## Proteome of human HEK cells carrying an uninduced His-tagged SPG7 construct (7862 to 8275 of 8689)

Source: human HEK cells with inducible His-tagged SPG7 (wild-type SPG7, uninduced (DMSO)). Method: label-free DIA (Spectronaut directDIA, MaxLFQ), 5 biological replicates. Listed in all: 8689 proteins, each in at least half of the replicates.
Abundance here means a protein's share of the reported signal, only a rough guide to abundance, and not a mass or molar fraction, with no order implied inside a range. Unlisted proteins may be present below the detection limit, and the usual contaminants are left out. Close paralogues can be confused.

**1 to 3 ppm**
- ABTB2
- ACP3
- ACVR2A
- ADAM23
- ADAMTS2
- ADGRB1
- AGO4
- AKIRIN1
- ALX1
- AMER1
- AMH
- ANGEL1
- ANK1
- ANO8
- AP3B2
- APTX
- ARHGAP39
- ARHGAP42
- ARL6IP1
- ARV1
- ATF2
- BBS5
- BCLAF3
- C12orf60
- C14orf93
- C1orf21
- CAMKV
- CBARP
- CCDC106
- CCDC138
- CCDC57
- CCDC9B
- CDC37L1
- CENPL
- CENPP
- CEP295
- CLDN3
- CLIP2
- CLIP4
- CLSTN3
- CNTROB
- COL18A1
- COX10
- CREB3L2
- CRPPA
- CSGALNACT2
- DCAF15
- DCLRE1C
- DDIT4
- DENND3
- DHRS2
- DOK1
- DUSP22
- DYNC1I1
- EAF2
- EFCAB7
- ERCC6L2
- ERMARD
- ESAM
- ETNK2
- EYA2
- FAM114A1
- FAM118A
- FAM221A
- FANCF
- FANCM
- FAT4
- FIGN
- FLRT3
- FRS2
- GAREM1
- GAS6
- GAS8
- GBX2
- GK5
- GPATCH2L
- GPR155
- GRB14
- HECTD2
- HELQ
- HES4
- HLA-DRB1
- HPCAL1
- IKBKG
- INO80D
- INTS8
- IPMK
- IRF8
- JAM2
- JUNB
- KALRN
- KDF1
- KIAA0232
- KRCC1
- KRT7
- LACC1
- LENG9
- LETM2
- LMLN
- LRRC20
- LTBP1
- MAN2B2
- MANSC1
- MAP6D1
- MAPK7
- MAT1A
- METTL4
- MFSD12
- MGAT4A
- MICB
- MITD1
- MLH3
- MTRF1L
- NAA40
- NAPB
- NECTIN3
- NEIL1
- NHSL2
- NMNAT3
- NYAP2
- ODAD2
- OGDHL
- PACS2
- PALB2
- PALM3
- PARP8
- PCIF1
- PCLO
- PCNX1
- PCSK1N
- PCSK5
- PDGFC
- PGBD1
- PGBD3
- PLCE1
- PLEKHG4B
- PLEKHH2
- PLEKHM3
- PLXNB1
- POMT1
- PPIF
- PPP1R37
- PPRC1
- PRKD3
- PRPF40B
- PWWP3A
- RAB11FIP4
- RAB27B
- RASA4
- RBBP8
- RBM11
- RELB
- REV1
- RGL2
- RHPN1
- RHPN2
- RIMKLA
- RNF11
- RNF145
- SALL3
- SCO1
- SEPTIN10
- SERTAD4
- SH3BP2
- SHLD2
- SHROOM1
- SIDT2
- SIRT7
- SLC25A20
- SLC25A28
- SLC35C1
- SLC9A8
- SMO
- SNCG
- SNTA1
- SOWAHD
- SPIDR
- SPTBN4
- SREBF1
- STON2
- STRADB
- SYDE2
- SYNE3
- TAB3
- TANGO2
- TATDN3
- TBC1D32
- TBKBP1
- TCAIM
- TCEA2
- TCHP
- TESK2
- TET3
- TGIF2
- THEM6
- TMEM132A
- TMEM132E
- TMT1B
- TMTC2
- TNIP2
- TPCN2
- TRAF4
- TRIM37
- TROAP
- TRPM4
- TTL
- TTLL5
- TTLL7
- TULP4
- UBASH3B
- UTP14C
- WDR54
- WSB1
- YIPF3
- ZBTB2
- ZBTB41
- ZBTB43
- ZBTB5
- ZKSCAN3
- ZNF112
- ZNF136
- ZNF180
- ZNF181
- ZNF197
- ZNF282
- ZNF283
- ZNF317
- ZNF329
- ZNF391
- ZNF397
- ZNF431
- ZNF436
- ZNF691
- ZNF7
- ZNF790
- ZNF800
- ZNF84
- ZNF841
- ZNF85
- ZXDA

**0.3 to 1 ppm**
- ACTL8
- ACVR1B
- ADAM21
- ADAP2
- ADGRG2
- AFAP1
- AIF1L
- ALPL
- AMOTL2
- ANKRD12
- ANKRD20A4P/ANKRD20A2P/ANKRD20A1/…
- APLF
- ARAP3
- ARL14EP
- ART5
- ATF7IP2
- ATP6V1C2
- BAHCC1
- BCL9L
- BFAR
- BICRAL
- BRSK1
- C11orf52
- C8orf82
- CAPN5
- CARD8
- CCDC112
- CCDC136
- CCDC28A
- CCNI
- CCNT2
- CDKL2
- CHKB
- CIR1
- CUTA
- CYREN
- DACT3
- DDR1
- DGKZ
- DISC1
- DMTF1
- DNAAF9
- DOCK3
- EGLN3
- EIF4E3
- EPHA3
- FA2H
- FBF1
- FBN1
- FCHSD1
- FICD
- FLNC
- FRRS1
- FRY
- FYN
- FZD3
- GALNT18
- GAP43
- GLI2
- GLT8D2
- HASPIN
- HLA-F
- HOXA3
- HUS1
- IDUA
- ITPKC
- JAG2
- KIAA1328
- KIAA1549L
- KIZ
- KLHL23
- KLHL5
- L1CAM
- LRIG3
- LRR1
- LRRC42
- MAPK11
- MCOLN1
- MLXIPL
- MREG
- MRM2
- MRPS16
- MTARC1
- MVB12B
- MYOM2
- N4BP3
- NCKAP1L
- NENF
- NKD1
- NOTCH1
- PARD6B
- PCDH1
- PCGF5
- PDGFD
- PER1
- PIGQ
- PINK1
- PLEKHH1
- PLEKHO1
- PLK4
- POLM
- POMP
- PPFIBP2
- PRDM6
- PRKCB
- RBAK
- RCHY1
- REXO1L1P
- RIMS2
- RNF43
- RPP25
- RUNDC3B
- RXYLT1
- SEMA4B
- SERPINI1
- SETD9
- SH2B2
- SHANK3
- SHLD3
- SIRT5
- SLC25A51
- SLC35E2B
- SLC41A2
- SMPD2
- SNAP25
- SPOPL
- SRCIN1
- STS
- SULT1A3/SULT1A4
- SYTL1
- TASP1
- TET2
- THAP1
- TIGD1
- TMCC2
- TMEM208
- TOX2
- TRAK1
- TRAK2
- TRIM68
- TRO
- TTLL1
- ZBTB45
- ZCCHC12
- ZDHHC2
- ZFP82
- ZFPM2
- ZGRF1
- ZMYM5
- ZMYND19
- ZNF101
- ZNF140
- ZNF221
- ZNF233
- ZNF236
- ZNF273
- ZNF302
- ZNF324B
- ZNF330
- ZNF345
- ZNF350
- ZNF382
- ZNF549
- ZNF564
- ZNF571
- ZNF573
- ZNF587B
- ZNF615
- ZNF620
- ZNF649
- ZNF692
- ZNF70
- ZNF799
- ZSCAN5A